## PBANKA_0103900, RNA-binding protein, putative, Plasmodium berghei

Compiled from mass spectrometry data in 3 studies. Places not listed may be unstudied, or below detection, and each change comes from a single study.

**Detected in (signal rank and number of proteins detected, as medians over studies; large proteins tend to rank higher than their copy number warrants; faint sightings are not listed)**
  zygotes; rank 440 of 1200 (1 study)
  schizonts; rank 830 of 1800 (1 study)

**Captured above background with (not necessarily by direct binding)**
  activated male gametocytes of Plasmodium berghei ANKA, anti-GFP pull-downs; EB1-GFP pull-down vs GFP alone: quantified only in EB1-GFP (n=2)